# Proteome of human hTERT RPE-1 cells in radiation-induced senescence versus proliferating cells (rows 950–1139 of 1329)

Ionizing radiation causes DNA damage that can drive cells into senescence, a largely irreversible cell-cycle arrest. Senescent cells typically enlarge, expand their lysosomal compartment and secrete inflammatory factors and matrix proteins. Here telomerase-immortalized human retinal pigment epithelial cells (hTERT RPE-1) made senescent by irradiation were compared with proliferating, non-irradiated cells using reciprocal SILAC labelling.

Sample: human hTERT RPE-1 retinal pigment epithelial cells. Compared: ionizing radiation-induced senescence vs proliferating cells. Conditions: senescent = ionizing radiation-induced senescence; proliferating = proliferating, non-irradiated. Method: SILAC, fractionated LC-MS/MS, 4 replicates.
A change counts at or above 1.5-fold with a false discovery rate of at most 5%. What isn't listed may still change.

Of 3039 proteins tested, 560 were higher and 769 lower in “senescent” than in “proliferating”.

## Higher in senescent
{"Gene name": "SEC14L2", "Accession": "O76054", "Protein name": "SEC14-like protein 2", "Factor": "1.6x", "Same direction in": "4/4"}
{"Gene name": "IVD", "Accession": "P26440", "Protein name": "Isovaleryl-CoA dehydrogenase, mitochondrial", "Factor": "1.6x", "Same direction in": "4/4"}
{"Gene name": "SEPTIN11", "Accession": "Q9NVA2", "Protein name": "Septin-11", "Factor": "1.6x", "Same direction in": "4/4"}
{"Gene name": "CLCC1", "Accession": "Q96S66", "Protein name": "Chloride channel CLIC-like protein 1", "Factor": "1.6x", "Same direction in": "2/2"}
{"Gene name": "MYL6", "Accession": "P60660", "Protein name": "Myosin light polypeptide 6", "Factor": "1.6x", "Same direction in": "4/4"}
{"Gene name": "SYNE1", "Accession": "Q8NF91", "Protein name": "Nesprin-1", "Factor": "1.6x", "Same direction in": "4/4"}
{"Gene name": "PPP1R7", "Accession": "Q15435", "Protein name": "Protein phosphatase 1 regulatory subunit 7", "Factor": "1.6x", "Same direction in": "4/4"}
{"Gene name": "MICAL1", "Accession": "Q8TDZ2", "Protein name": "[F-actin]-monooxygenase MICAL1", "Factor": "1.6x", "Same direction in": "3/3"}
{"Gene name": "LXN", "Accession": "Q9BS40", "Protein name": "Latexin", "Factor": "1.6x", "Same direction in": "4/4"}
{"Gene name": "CAP1", "Accession": "Q01518", "Protein name": "Adenylyl cyclase-associated protein 1", "Factor": "1.6x", "Same direction in": "4/4"}
{"Gene name": "RASA2", "Accession": "Q15283", "Protein name": "Ras GTPase-activating protein 2", "Factor": "1.6x", "Same direction in": "4/4"}
{"Gene name": "FOCAD", "Accession": "Q5VW36", "Protein name": "Focadhesin", "Factor": "1.6x", "Same direction in": "4/4"}
{"Gene name": "TRIM16", "Accession": "O95361", "Protein name": "Tripartite motif-containing protein 16", "Factor": "1.6x", "Same direction in": "3/3"}
{"Gene name": "WLS", "Accession": "Q5T9L3", "Protein name": "Protein wntless homolog", "Factor": "1.6x", "Same direction in": "4/4"}
{"Gene name": "GATD1", "Accession": "Q8NB37", "Protein name": "Glutamine amidotransferase-like class 1 domain-containing protein 1", "Factor": "1.6x", "Same direction in": "3/3"}
{"Gene name": "PTRH2", "Accession": "Q9Y3E5", "Protein name": "Peptidyl-tRNA hydrolase 2, mitochondrial", "Factor": "1.6x", "Same direction in": "4/4"}
{"Gene name": "ERGIC3", "Accession": "Q9Y282", "Protein name": "Endoplasmic reticulum-Golgi intermediate compartment protein 3", "Factor": "1.6x", "Same direction in": "4/4"}
{"Gene name": "CMAS", "Accession": "Q8NFW8", "Protein name": "N-acylneuraminate cytidylyltransferase", "Factor": "1.6x", "Same direction in": "4/4"}
{"Gene name": "PAWR", "Accession": "Q96IZ0", "Protein name": "PRKC apoptosis WT1 regulator protein", "Factor": "1.6x", "Same direction in": "4/4"}
{"Gene name": "FAM114A2", "Accession": "Q9NRY5", "Protein name": "Protein FAM114A2", "Factor": "1.6x", "Same direction in": "3/3"}
{"Gene name": "SEC24C", "Accession": "P53992", "Protein name": "Protein transport protein Sec24C", "Factor": "1.6x", "Same direction in": "4/4"}
{"Gene name": "USP9X/USP9Y", "Accession": "Q93008", "Protein name": "Ubiquitin carboxyl-terminal hydrolase 9X", "Factor": "1.5x", "Same direction in": "4/4"}
{"Gene name": "CUL5", "Accession": "Q93034", "Protein name": "Cullin-5", "Factor": "1.5x", "Same direction in": "4/4"}
{"Gene name": "CAST", "Accession": "P20810", "Protein name": "Calpastatin", "Factor": "1.5x", "Same direction in": "4/4"}
{"Gene name": "IPO13", "Accession": "O94829", "Protein name": "Importin-13", "Factor": "1.5x", "Same direction in": "3/3"}
{"Gene name": "QSOX1", "Accession": "O00391", "Protein name": "Sulfhydryl oxidase 1", "Factor": "1.5x", "Same direction in": "2/2"}
{"Gene name": "PRDX4", "Accession": "Q13162", "Protein name": "Peroxiredoxin-4", "Factor": "1.5x", "Same direction in": "4/4"}
{"Gene name": "MDH1", "Accession": "P40925", "Protein name": "Malate dehydrogenase, cytoplasmic", "Factor": "1.5x", "Same direction in": "4/4"}
{"Gene name": "NAGK", "Accession": "Q9UJ70", "Protein name": "N-acetyl-D-glucosamine kinase", "Factor": "1.5x", "Same direction in": "4/4"}
{"Gene name": "ETFA", "Accession": "P13804", "Protein name": "Electron transfer flavoprotein subunit alpha, mitochondrial", "Factor": "1.5x", "Same direction in": "3/3"}
{"Gene name": "PPME1", "Accession": "Q9Y570", "Protein name": "Protein phosphatase methylesterase 1", "Factor": "1.5x", "Same direction in": "4/4"}
{"Gene name": "MPST", "Accession": "P25325", "Protein name": "3-mercaptopyruvate sulfurtransferase", "Factor": "1.5x", "Same direction in": "4/4"}
{"Gene name": "FHL3", "Accession": "Q13643", "Protein name": "Four and a half LIM domains protein 3", "Factor": "1.5x", "Same direction in": "2/2"}
{"Gene name": "NSDHL", "Accession": "Q15738", "Protein name": "Sterol-4-alpha-carboxylate 3-dehydrogenase, decarboxylating", "Factor": "1.5x", "Same direction in": "4/4"}
{"Gene name": "ACTR10", "Accession": "Q9NZ32", "Protein name": "Actin-related protein 10", "Factor": "1.5x", "Same direction in": "3/3"}
{"Gene name": "ELMO2", "Accession": "Q96JJ3", "Protein name": "Engulfment and cell motility protein 2", "Factor": "1.5x", "Same direction in": "3/3"}
{"Gene name": "ANXA1", "Accession": "P04083", "Protein name": "Annexin A1", "Factor": "1.5x", "Same direction in": "4/4"}
{"Gene name": "ARMC9", "Accession": "Q7Z3E5", "Protein name": "LisH domain-containing protein ARMC9", "Factor": "1.5x", "Same direction in": "3/3"}
{"Gene name": "ERLEC1", "Accession": "Q96DZ1", "Protein name": "Endoplasmic reticulum lectin 1", "Factor": "1.5x", "Same direction in": "4/4"}
{"Gene name": "FAH", "Accession": "P16930", "Protein name": "Fumarylacetoacetase", "Factor": "1.5x", "Same direction in": "4/4"}
{"Gene name": "SERPINB1", "Accession": "P30740", "Protein name": "Leukocyte elastase inhibitor", "Factor": "1.5x", "Same direction in": "3/3"}
{"Gene name": "MAP2K2", "Accession": "P36507", "Protein name": "Dual specificity mitogen-activated protein kinase kinase 2", "Factor": "1.5x", "Same direction in": "4/4"}
{"Gene name": "ATP6V1C1", "Accession": "P21283", "Protein name": "V-type proton ATPase subunit C 1", "Factor": "1.5x", "Same direction in": "2/2"}
{"Gene name": "BCL10", "Accession": "O95999", "Protein name": "B-cell lymphoma/leukemia 10", "Factor": "1.5x", "Same direction in": "2/2"}
{"Gene name": "WDR1", "Accession": "O75083", "Protein name": "WD repeat-containing protein 1", "Factor": "1.5x", "Same direction in": "4/4"}
{"Gene name": "DCTN1", "Accession": "Q14203", "Protein name": "Dynactin subunit 1", "Factor": "1.5x", "Same direction in": "4/4"}
{"Gene name": "SLC30A7", "Accession": "Q8NEW0", "Protein name": "Zinc transporter 7", "Factor": "1.5x", "Same direction in": "4/4"}
{"Gene name": "SCFD1", "Accession": "Q8WVM8", "Protein name": "Sec1 family domain-containing protein 1", "Factor": "1.5x", "Same direction in": "4/4"}
{"Gene name": "GSTP1", "Accession": "P09211", "Protein name": "Glutathione S-transferase P", "Factor": "1.5x", "Same direction in": "4/4"}
{"Gene name": "ARFGAP1", "Accession": "Q8N6T3", "Protein name": "ADP-ribosylation factor GTPase-activating protein 1", "Factor": "1.5x", "Same direction in": "4/4"}
{"Gene name": "STIM1", "Accession": "Q13586", "Protein name": "Stromal interaction molecule 1", "Factor": "1.5x", "Same direction in": "4/4"}
{"Gene name": "GARS1", "Accession": "P41250", "Protein name": "Glycine--tRNA ligase", "Factor": "1.5x", "Same direction in": "4/4"}
{"Gene name": "TMED10", "Accession": "P49755", "Protein name": "Transmembrane emp24 domain-containing protein 10", "Factor": "1.5x", "Same direction in": "4/4"}
{"Gene name": "PIK3C2A", "Accession": "O00443", "Protein name": "Phosphatidylinositol 4-phosphate 3-kinase C2 domain-containing subunit alpha", "Factor": "1.5x", "Same direction in": "2/2"}
{"Gene name": "CUL7", "Accession": "Q14999", "Protein name": "Cullin-7", "Factor": "1.5x", "Same direction in": "2/2"}
{"Gene name": "CUL4B", "Accession": "Q13620", "Protein name": "Cullin-4B", "Factor": "1.5x", "Same direction in": "4/4"}
{"Gene name": "DNAJC10", "Accession": "Q8IXB1", "Protein name": "DnaJ homolog subfamily C member 10", "Factor": "1.5x", "Same direction in": "4/4"}
{"Gene name": "MAN1B1", "Accession": "Q9UKM7", "Protein name": "Endoplasmic reticulum mannosyl-oligosaccharide 1,2-alpha-mannosidase", "Factor": "1.5x", "Same direction in": "4/4"}
{"Gene name": "PGAM1", "Accession": "P18669", "Protein name": "Phosphoglycerate mutase 1", "Factor": "1.5x", "Same direction in": "4/4"}
{"Gene name": "SEC23IP", "Accession": "Q9Y6Y8", "Protein name": "SEC23-interacting protein", "Factor": "1.5x", "Same direction in": "4/4"}
{"Gene name": "GRN", "Accession": "P28799", "Protein name": "Progranulin", "Factor": "1.5x", "Same direction in": "4/4"}
{"Gene name": "GPI", "Accession": "P06744", "Protein name": "Glucose-6-phosphate isomerase", "Factor": "1.5x", "Same direction in": "4/4"}
{"Gene name": "ADI1", "Accession": "Q9BV57", "Protein name": "Acireductone dioxygenase", "Factor": "1.5x", "Same direction in": "2/2"}
{"Gene name": "STX4", "Accession": "Q12846", "Protein name": "Syntaxin-4", "Factor": "1.5x", "Same direction in": "2/2"}
{"Gene name": "SFRP1", "Accession": "Q8N474", "Protein name": "Secreted frizzled-related protein 1", "Factor": "1.5x", "Same direction in": "4/4"}
{"Gene name": "CCDC22", "Accession": "O60826", "Protein name": "Coiled-coil domain-containing protein 22", "Factor": "1.5x", "Same direction in": "4/4"}
{"Gene name": "SELENOF", "Accession": "O60613", "Protein name": "Selenoprotein F", "Factor": "1.5x", "Same direction in": "3/3"}
{"Gene name": "CARS1", "Accession": "P49589", "Protein name": "Cysteine--tRNA ligase, cytoplasmic", "Factor": "1.5x", "Same direction in": "4/4"}
{"Gene name": "PNPLA6", "Accession": "Q8IY17", "Protein name": "Patatin-like phospholipase domain-containing protein 6", "Factor": "1.5x", "Same direction in": "3/3"}
{"Gene name": "ANXA5", "Accession": "P08758", "Protein name": "Annexin A5", "Factor": "1.5x", "Same direction in": "4/4"}
{"Gene name": "MAPK1", "Accession": "P28482", "Protein name": "Mitogen-activated protein kinase 1", "Factor": "1.5x", "Same direction in": "4/4"}
{"Gene name": "LTA4H", "Accession": "P09960", "Protein name": "Leukotriene A-4 hydrolase", "Factor": "1.5x", "Same direction in": "4/4"}
{"Gene name": "GOLGA5", "Accession": "Q8TBA6", "Protein name": "Golgin subfamily A member 5", "Factor": "1.5x", "Same direction in": "4/4"}
{"Gene name": "PGLS", "Accession": "O95336", "Protein name": "6-phosphogluconolactonase", "Factor": "1.5x", "Same direction in": "3/3"}
{"Gene name": "ARHGAP1", "Accession": "Q07960", "Protein name": "Rho GTPase-activating protein 1", "Factor": "1.5x", "Same direction in": "4/4"}
{"Gene name": "DHFR", "Accession": "P00374", "Protein name": "Dihydrofolate reductase", "Factor": "1.5x", "Same direction in": "2/2"}
{"Gene name": "FAM177A1", "Accession": "Q8N128", "Protein name": "Protein FAM177A1", "Factor": "1.5x", "Same direction in": "3/3"}
{"Gene name": "PYGB", "Accession": "P11216", "Protein name": "Glycogen phosphorylase, brain form", "Factor": "1.5x", "Same direction in": "4/4"}
{"Gene name": "EHD1", "Accession": "Q9H4M9", "Protein name": "EH domain-containing protein 1", "Factor": "1.5x", "Same direction in": "4/4"}
{"Gene name": "SEC16A", "Accession": "O15027", "Protein name": "Protein transport protein Sec16A", "Factor": "1.5x", "Same direction in": "4/4"}
{"Gene name": "NIT2", "Accession": "Q9NQR4", "Protein name": "Omega-amidase NIT2", "Factor": "1.5x", "Same direction in": "4/4"}
{"Gene name": "SNX2", "Accession": "O60749", "Protein name": "Sorting nexin-2", "Factor": "1.5x", "Same direction in": "4/4"}
{"Gene name": "ARMC10", "Accession": "Q8N2F6", "Protein name": "Armadillo repeat-containing protein 10", "Factor": "1.5x", "Same direction in": "3/3"}
{"Gene name": "PTRHD1", "Accession": "Q6GMV3", "Protein name": "Putative peptidyl-tRNA hydrolase PTRHD1", "Factor": "1.5x", "Same direction in": "4/4"}
{"Gene name": "YWHAG", "Accession": "P61981", "Protein name": "14-3-3 protein gamma", "Factor": "1.5x", "Same direction in": "4/4"}
{"Gene name": "CALR", "Accession": "P27797", "Protein name": "Calreticulin", "Factor": "1.5x", "Same direction in": "4/4"}

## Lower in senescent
{"Gene name": "PIN4", "Protein id": "Q9Y237", "Protein name": "Peptidyl-prolyl cis-trans isomerase NIMA-interacting 4", "Factor": "1.9x", "Same direction in": "3/3"}
{"Gene name": "RPRD1A", "Protein id": "Q96P16", "Protein name": "Regulation of nuclear pre-mRNA domain-containing protein 1A", "Factor": "1.9x", "Same direction in": "3/3"}
{"Gene name": "ATP1B1", "Protein id": "P05026", "Protein name": "Sodium/potassium-transporting ATPase subunit beta-1", "Factor": "1.9x", "Same direction in": "4/4"}
{"Gene name": "LSG1", "Protein id": "Q9H089", "Protein name": "Large subunit GTPase 1 homolog", "Factor": "1.9x", "Same direction in": "2/2"}
{"Gene name": "NR3C1", "Protein id": "P04150", "Protein name": "Glucocorticoid receptor", "Factor": "1.9x", "Same direction in": "2/2"}
{"Gene name": "KLC2", "Protein id": "Q9H0B6", "Protein name": "Kinesin light chain 2", "Factor": "1.9x", "Same direction in": "3/3"}
{"Gene name": "PTGES3", "Protein id": "Q15185", "Protein name": "Prostaglandin E synthase 3", "Factor": "1.9x", "Same direction in": "4/4"}
{"Gene name": "SYNM", "Protein id": "O15061", "Protein name": "Synemin", "Factor": "1.9x", "Same direction in": "3/3"}
{"Gene name": "BOP1", "Protein id": "Q14137", "Protein name": "Ribosome biogenesis protein BOP1", "Factor": "1.9x", "Same direction in": "4/4"}
{"Gene name": "NHP2", "Protein id": "Q9NX24", "Protein name": "H/ACA ribonucleoprotein complex subunit 2", "Factor": "1.9x", "Same direction in": "2/2"}
{"Gene name": "NPM3", "Protein id": "O75607", "Protein name": "Nucleoplasmin-3", "Factor": "1.9x", "Same direction in": "4/4"}
{"Gene name": "RBM17", "Protein id": "Q96I25", "Protein name": "Splicing factor 45", "Factor": "1.8x", "Same direction in": "4/4"}
{"Gene name": "HP1BP3", "Protein id": "Q5SSJ5", "Protein name": "Heterochromatin protein 1-binding protein 3", "Factor": "1.8x", "Same direction in": "4/4"}
{"Gene name": "CTNNBL1", "Protein id": "Q8WYA6", "Protein name": "Beta-catenin-like protein 1", "Factor": "1.8x", "Same direction in": "2/2"}
{"Gene name": "FTSJ3", "Protein id": "Q8IY81", "Protein name": "pre-rRNA 2'-O-ribose RNA methyltransferase FTSJ3", "Factor": "1.8x", "Same direction in": "4/4"}
{"Gene name": "MRPS26", "Protein id": "Q9BYN8", "Protein name": "Small ribosomal subunit protein mS26", "Factor": "1.8x", "Same direction in": "3/3"}
{"Gene name": "G3BP1", "Protein id": "Q13283", "Protein name": "Ras GTPase-activating protein-binding protein 1", "Factor": "1.8x", "Same direction in": "3/3"}
{"Gene name": "NUP160", "Protein id": "Q12769", "Protein name": "Nuclear pore complex protein Nup160", "Factor": "1.8x", "Same direction in": "4/4"}
{"Gene name": "DPH5", "Protein id": "Q9H2P9", "Protein name": "Diphthine methyl ester synthase", "Factor": "1.8x", "Same direction in": "3/3"}
{"Gene name": "OGT", "Protein id": "O15294", "Protein name": "UDP-N-acetylglucosamine--peptide N-acetylglucosaminyltransferase 110 kDa subunit", "Factor": "1.8x", "Same direction in": "4/4"}
{"Gene name": "HSP90AB1", "Protein id": "P08238", "Protein name": "Heat shock protein HSP 90-beta", "Factor": "1.8x", "Same direction in": "4/4"}
{"Gene name": "DDX27", "Protein id": "Q96GQ7", "Protein name": "Probable ATP-dependent RNA helicase DDX27", "Factor": "1.8x", "Same direction in": "2/2"}
{"Gene name": "TARDBP", "Protein id": "Q13148", "Protein name": "TAR DNA-binding protein 43", "Factor": "1.8x", "Same direction in": "4/4"}
{"Gene name": "PNPT1", "Protein id": "Q8TCS8", "Protein name": "Polyribonucleotide nucleotidyltransferase 1, mitochondrial", "Factor": "1.8x", "Same direction in": "4/4"}
{"Gene name": "IMP4", "Protein id": "Q96G21", "Protein name": "U3 small nucleolar ribonucleoprotein protein IMP4", "Factor": "1.8x", "Same direction in": "2/2"}
{"Gene name": "LRRC8A", "Protein id": "Q8IWT6", "Protein name": "Volume-regulated anion channel subunit LRRC8A", "Factor": "1.8x", "Same direction in": "2/2"}
{"Gene name": "CSTF1", "Protein id": "Q05048", "Protein name": "Cleavage stimulation factor subunit 1", "Factor": "1.8x", "Same direction in": "2/2"}
{"Gene name": "RBM12B", "Protein id": "Q8IXT5", "Protein name": "RNA-binding protein 12B", "Factor": "1.8x", "Same direction in": "3/3"}
{"Gene name": "PRP4K", "Protein id": "Q13523", "Protein name": "Serine/threonine-protein kinase PRP4 homolog", "Factor": "1.8x", "Same direction in": "3/3"}
{"Gene name": "NUP62", "Protein id": "P37198", "Protein name": "Nuclear pore glycoprotein p62", "Factor": "1.8x", "Same direction in": "2/2"}
{"Gene name": "WIZ", "Protein id": "O95785", "Protein name": "Protein Wiz", "Factor": "1.8x", "Same direction in": "4/4"}
{"Gene name": "CBS", "Protein id": "P35520", "Protein name": "Cystathionine beta-synthase", "Factor": "1.8x", "Same direction in": "3/3"}
{"Gene name": "POLDIP2", "Protein id": "Q9Y2S7", "Protein name": "Polymerase delta-interacting protein 2", "Factor": "1.8x", "Same direction in": "3/3"}
{"Gene name": "SMARCA1", "Protein id": "P28370", "Protein name": "SWI/SNF-related matrix-associated actin-dependent regulator of chromatin subfamily A member 1", "Factor": "1.8x", "Same direction in": "3/3"}
{"Gene name": "ISOC1", "Protein id": "Q96CN7", "Protein name": "Isochorismatase domain-containing protein 1", "Factor": "1.8x", "Same direction in": "4/4"}
{"Gene name": "SREK1", "Protein id": "Q8WXA9", "Protein name": "Splicing regulatory glutamine/lysine-rich protein 1", "Factor": "1.8x", "Same direction in": "2/2"}
{"Gene name": "NSUN2", "Protein id": "Q08J23", "Protein name": "RNA cytosine C(5)-methyltransferase NSUN2", "Factor": "1.8x", "Same direction in": "4/4"}
{"Gene name": "SACS", "Protein id": "Q9NZJ4", "Protein name": "Sacsin", "Factor": "1.8x", "Same direction in": "4/4"}
{"Gene name": "PAICS", "Protein id": "P22234", "Protein name": "Bifunctional phosphoribosylaminoimidazole carboxylase/phosphoribosylaminoimidazole succinocarboxamide synthetase", "Factor": "1.8x", "Same direction in": "4/4"}
{"Gene name": "PTBP1", "Protein id": "P26599", "Protein name": "Polypyrimidine tract-binding protein 1", "Factor": "1.8x", "Same direction in": "4/4"}
{"Gene name": "COX17", "Protein id": "Q14061", "Protein name": "Cytochrome c oxidase copper chaperone", "Factor": "1.8x", "Same direction in": "2/2"}
{"Gene name": "BZW1", "Protein id": "Q7L1Q6", "Protein name": "eIF5-mimic protein 2", "Factor": "1.8x", "Same direction in": "4/4"}
{"Gene name": "SNRPC", "Protein id": "P09234", "Protein name": "U1 small nuclear ribonucleoprotein C", "Factor": "1.8x", "Same direction in": "3/3"}
{"Gene name": "CPSF7", "Protein id": "Q8N684", "Protein name": "Cleavage and polyadenylation specificity factor subunit 7", "Factor": "1.8x", "Same direction in": "4/4"}
{"Gene name": "GPHN", "Protein id": "Q9NQX3", "Protein name": "Gephyrin", "Factor": "1.8x", "Same direction in": "3/3"}
{"Gene name": "SON", "Protein id": "P18583", "Protein name": "Protein SON", "Factor": "1.8x", "Same direction in": "4/4"}
{"Gene name": "ZNF326", "Protein id": "Q5BKZ1", "Protein name": "DBIRD complex subunit ZNF326", "Factor": "1.8x", "Same direction in": "2/2"}
{"Gene name": "SEMA7A", "Protein id": "O75326", "Protein name": "Semaphorin-7A", "Factor": "1.8x", "Same direction in": "2/2"}
{"Gene name": "SLC20A1", "Protein id": "Q8WUM9", "Protein name": "Sodium-dependent phosphate transporter 1", "Factor": "1.8x", "Same direction in": "4/4"}
{"Gene name": "RECQL", "Protein id": "P46063", "Protein name": "ATP-dependent DNA helicase Q1", "Factor": "1.8x", "Same direction in": "4/4"}
{"Gene name": "PRRC2C", "Protein id": "Q9Y520", "Protein name": "Protein PRRC2C", "Factor": "1.8x", "Same direction in": "4/4"}
{"Gene name": "PCBP2", "Protein id": "Q15366", "Protein name": "Poly(rC)-binding protein 2", "Factor": "1.8x", "Same direction in": "3/3"}
{"Gene name": "NAT10", "Protein id": "Q9H0A0", "Protein name": "RNA cytidine acetyltransferase", "Factor": "1.8x", "Same direction in": "3/3"}
{"Gene name": "SLC25A5", "Protein id": "P05141", "Protein name": "ADP/ATP translocase 2", "Factor": "1.8x", "Same direction in": "4/4"}
{"Gene name": "TOMM20", "Protein id": "Q15388", "Protein name": "Mitochondrial import receptor subunit TOM20 homolog", "Factor": "1.8x", "Same direction in": "2/2"}
{"Gene name": "TXLNA", "Protein id": "P40222", "Protein name": "Alpha-taxilin", "Factor": "1.8x", "Same direction in": "4/4"}
{"Gene name": "SAFB2", "Protein id": "Q14151", "Protein name": "Scaffold attachment factor B2", "Factor": "1.8x", "Same direction in": "4/4"}
{"Gene name": "THUMPD3", "Protein id": "Q9BV44", "Protein name": "tRNA (guanine(6)-N(2))-methyltransferase THUMP3", "Factor": "1.8x", "Same direction in": "3/3"}
{"Gene name": "SRSF11", "Protein id": "Q05519", "Protein name": "Serine/arginine-rich splicing factor 11", "Factor": "1.8x", "Same direction in": "4/4"}
{"Gene name": "NAA50", "Protein id": "Q9GZZ1", "Protein name": "N-alpha-acetyltransferase 50", "Factor": "1.8x", "Same direction in": "4/4"}
{"Gene name": "NOSIP", "Protein id": "Q9Y314", "Protein name": "Nitric oxide synthase-interacting protein", "Factor": "1.8x", "Same direction in": "3/3"}
{"Gene name": "PSMG1", "Protein id": "O95456", "Protein name": "Proteasome assembly chaperone 1", "Factor": "1.8x", "Same direction in": "3/3"}
{"Gene name": "THYN1", "Protein id": "Q9P016", "Protein name": "Thymocyte nuclear protein 1", "Factor": "1.8x", "Same direction in": "3/3"}
{"Gene name": "SMARCC2", "Protein id": "Q8TAQ2", "Protein name": "SWI/SNF complex subunit SMARCC2", "Factor": "1.8x", "Same direction in": "4/4"}
{"Gene name": "SNRPA", "Protein id": "P09012", "Protein name": "U1 small nuclear ribonucleoprotein A", "Factor": "1.8x", "Same direction in": "4/4"}
{"Gene name": "POLR1F", "Protein id": "Q3B726", "Protein name": "DNA-directed RNA polymerase I subunit RPA43", "Factor": "1.8x", "Same direction in": "3/3"}
{"Gene name": "SSB", "Protein id": "P05455", "Protein name": "Lupus La protein", "Factor": "1.8x", "Same direction in": "4/4"}
{"Gene name": "ILF3", "Protein id": "Q12906", "Protein name": "Interleukin enhancer-binding factor 3", "Factor": "1.8x", "Same direction in": "4/4"}
{"Gene name": "PCID2", "Protein id": "Q5JVF3", "Protein name": "PCI domain-containing protein 2", "Factor": "1.8x", "Same direction in": "2/2"}
{"Gene name": "MRPL1", "Protein id": "Q9BYD6", "Protein name": "Large ribosomal subunit protein uL1m", "Factor": "1.8x", "Same direction in": "4/4"}
{"Gene name": "RBM15", "Protein id": "Q96T37", "Protein name": "RNA-binding protein 15", "Factor": "1.8x", "Same direction in": "2/2"}
{"Gene name": "DR1", "Protein id": "Q01658", "Protein name": "Protein Dr1", "Factor": "1.8x", "Same direction in": "3/3"}
{"Gene name": "POLR2B", "Protein id": "P30876", "Protein name": "DNA-directed RNA polymerase II subunit RPB2", "Factor": "1.8x", "Same direction in": "4/4"}
{"Gene name": "ZC2HC1A", "Protein id": "Q96GY0", "Protein name": "Zinc finger C2HC domain-containing protein 1A", "Factor": "1.8x", "Same direction in": "3/3"}
{"Gene name": "NBN", "Protein id": "O60934", "Protein name": "Nibrin", "Factor": "1.8x", "Same direction in": "3/3"}
{"Gene name": "FABP5", "Protein id": "Q01469", "Protein name": "Fatty acid-binding protein 5", "Factor": "1.8x", "Same direction in": "3/3"}
{"Gene name": "USP7", "Protein id": "Q93009", "Protein name": "Ubiquitin carboxyl-terminal hydrolase 7", "Factor": "1.8x", "Same direction in": "4/4"}
{"Gene name": "NUP54", "Protein id": "Q7Z3B4", "Protein name": "Nucleoporin p54", "Factor": "1.8x", "Same direction in": "3/3"}
{"Gene name": "MRE11", "Protein id": "P49959", "Protein name": "Double-strand break repair protein MRE11", "Factor": "1.8x", "Same direction in": "4/4"}
{"Gene name": "IPO9", "Protein id": "Q96P70", "Protein name": "Importin-9", "Factor": "1.8x", "Same direction in": "4/4"}
{"Gene name": "NUP133", "Protein id": "Q8WUM0", "Protein name": "Nuclear pore complex protein Nup133", "Factor": "1.8x", "Same direction in": "4/4"}
{"Gene name": "POP1", "Protein id": "Q99575", "Protein name": "Ribonucleases P/MRP protein subunit POP1", "Factor": "1.7x", "Same direction in": "2/2"}
{"Gene name": "HNRNPLL", "Protein id": "Q8WVV9", "Protein name": "Heterogeneous nuclear ribonucleoprotein L-like", "Factor": "1.7x", "Same direction in": "4/4"}
{"Gene name": "PUM1", "Protein id": "Q14671", "Protein name": "Pumilio homolog 1", "Factor": "1.7x", "Same direction in": "2/2"}
{"Gene name": "MTHFD1", "Protein id": "P11586", "Protein name": "C-1-tetrahydrofolate synthase, cytoplasmic", "Factor": "1.7x", "Same direction in": "4/4"}
{"Gene name": "STOML2", "Protein id": "Q9UJZ1", "Protein name": "Stomatin-like protein 2, mitochondrial", "Factor": "1.7x", "Same direction in": "4/4"}
{"Gene name": "MRPS35", "Protein id": "P82673", "Protein name": "Small ribosomal subunit protein mS35", "Factor": "1.7x", "Same direction in": "4/4"}
{"Gene name": "CSTF3", "Protein id": "Q12996", "Protein name": "Cleavage stimulation factor subunit 3", "Factor": "1.7x", "Same direction in": "4/4"}
{"Gene name": "KHDRBS1", "Protein id": "Q07666", "Protein name": "KH domain-containing, RNA-binding, signal transduction-associated protein 1", "Factor": "1.7x", "Same direction in": "2/2"}
{"Gene name": "EPS8", "Protein id": "Q12929", "Protein name": "Epidermal growth factor receptor kinase substrate 8", "Factor": "1.7x", "Same direction in": "4/4"}
{"Gene name": "DHX36", "Protein id": "Q9H2U1", "Protein name": "ATP-dependent DNA/RNA helicase DHX36", "Factor": "1.7x", "Same direction in": "4/4"}
{"Gene name": "MRPL15", "Protein id": "Q9P015", "Protein name": "Large ribosomal subunit protein uL15m", "Factor": "1.7x", "Same direction in": "4/4"}
{"Gene name": "MARCKS", "Protein id": "P29966", "Protein name": "Myristoylated alanine-rich C-kinase substrate", "Factor": "1.7x", "Same direction in": "4/4"}
{"Gene name": "FMC1/LUC7L2", "Protein id": "Q96HJ9", "Protein name": "Protein FMC1 homolog", "Factor": "1.7x", "Same direction in": "4/4"}
{"Gene name": "RBM28", "Protein id": "Q9NW13", "Protein name": "RNA-binding protein 28", "Factor": "1.7x", "Same direction in": "3/3"}
{"Gene name": "ZC3HAV1", "Protein id": "Q7Z2W4", "Protein name": "Zinc finger CCCH-type antiviral protein 1", "Factor": "1.7x", "Same direction in": "4/4"}
{"Gene name": "EIF4G2", "Protein id": "P78344", "Protein name": "Eukaryotic translation initiation factor 4 gamma 2", "Factor": "1.7x", "Same direction in": "4/4"}
{"Gene name": "ERLIN1", "Protein id": "O75477", "Protein name": "Erlin-1", "Factor": "1.7x", "Same direction in": "4/4"}
{"Gene name": "ELAVL1", "Protein id": "Q15717", "Protein name": "ELAV-like protein 1", "Factor": "1.7x", "Same direction in": "4/4"}
{"Gene name": "CPSF6", "Protein id": "Q16630", "Protein name": "Cleavage and polyadenylation specificity factor subunit 6", "Factor": "1.7x", "Same direction in": "3/3"}
{"Gene name": "PCBP1", "Protein id": "Q15365", "Protein name": "Poly(rC)-binding protein 1", "Factor": "1.7x", "Same direction in": "4/4"}
{"Gene name": "MRPL10", "Protein id": "Q7Z7H8", "Protein name": "Large ribosomal subunit protein uL10m", "Factor": "1.7x", "Same direction in": "3/3"}
{"Gene name": "IDH3B", "Protein id": "O43837", "Protein name": "Isocitrate dehydrogenase [NAD] subunit beta, mitochondrial", "Factor": "1.7x", "Same direction in": "3/3"}
{"Gene name": "MRPS27", "Protein id": "Q92552", "Protein name": "Small ribosomal subunit protein mS27", "Factor": "1.7x", "Same direction in": "3/3"}